== Prpf31 U4/U6 small nuclear ribonucleoprotein Prp31 in Rattus norvegicus [D3ZI68] ==

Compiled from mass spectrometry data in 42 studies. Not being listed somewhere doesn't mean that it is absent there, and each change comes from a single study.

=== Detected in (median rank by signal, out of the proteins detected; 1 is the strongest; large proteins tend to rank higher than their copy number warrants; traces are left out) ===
  R28 cells — #210 of 4200 (1 study)
  heart primordium — #1600 of 7200 (1 study)
  neurointermediate lobe of pituitary — #1700 of 7400 (2 studies, 1300 to 2200)
  INS-1E cells — #1600 of 6300 (2 studies, 1200 to 2100)
  thymus — #1400 of 3800 (1 study)
  cardiomyocytes — #1700 of 5500 (1 study)
  ovary — #1100 of 2400 (1 study)
  primitive heart tube — #1900 of 7100 (1 study)
  INS-1 cells — #1600 of 5000 (1 study)
  cultured neuronal cells — #2100 of 6300 (1 study)
  atrial cardiomyocytes — #1800 of 4400 (1 study)
  heart — #2000 of 5500 (2 studies, 2000 to 2100)
  NR8383 cells — #2200 of 6000 (1 study)
  prostate — #1800 of 3900 (1 study)
  bone marrow mesenchymal stromal cells — #2600 of 7300 (1 study)
  testis — #2200 of 4400 (2 studies, 2000 to 2400)
  PC12 cells — #2000 of 3700 (2 studies, 2000 to 2100)
  lung — #3000 of 7600 (2 studies, 2600 to 3300)
  RCS cells — #2000 of 3400 (1 study)
  astrocytes — #2100 of 3700 (1 study)
  hippocampus — #3200 of 8000 (3 studies, 2600 to 3800)
  liver — #2300 of 3800 (2 studies, 2200 to 2500)
  brain — #3100 of 6100 (2 studies, 2300 to 3800)
  kidney — #3300 of 6500 (2 studies, 3100 to 3400)
  cortical neurons — #2800 of 4700 (1 study)
  nucleus accumbens — #3200 of 5900 (2 studies, 2400 to 3900)
  frontal cortex — #3500 of 6700 (1 study)
  submandibular gland — #2900 of 4700 (1 study)
  kidney tubules — #3400 of 5900 (1 study)
  glomerulus — #3500 of 6200 (1 study)
  spinal cord — #4200 of 6900 (2 studies, 4100 to 4200)
  left atrium — #3900 of 5600 (1 study)

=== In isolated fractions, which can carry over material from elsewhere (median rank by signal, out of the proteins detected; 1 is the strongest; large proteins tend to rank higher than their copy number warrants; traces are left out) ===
  INS-1E cells, nucleus — #730 of 9300 (1 study)
  INS-1E cells, membranes — #1900 of 9300 (1 study)

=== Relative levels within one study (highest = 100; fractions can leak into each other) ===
  fractions of INS-1E cells: nucleus 100, membranes 18, whole 17, cytoplasm 13

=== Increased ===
  membrane-enriched fraction of rat L6 myoblast cell line differentiated into myotubes | 7-day myotubes vs undifferentiated myoblasts | 1.3× (n=3)

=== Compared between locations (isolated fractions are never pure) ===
  femoral bone tissue of rats | defect callus with scaffold vs contralateral bone, diabetic rats, 21 days | 1.4× lower (n=4)
  Rattus norvegicus INS-1E cells | cytoplasm vs total lysate | 1.7× lower (n=3)
  Rattus norvegicus INS-1E cells | nucleus vs total lysate | 5.2× higher (n=3)
  Rattus norvegicus | testis vs kidney | 1.7× higher (n=4)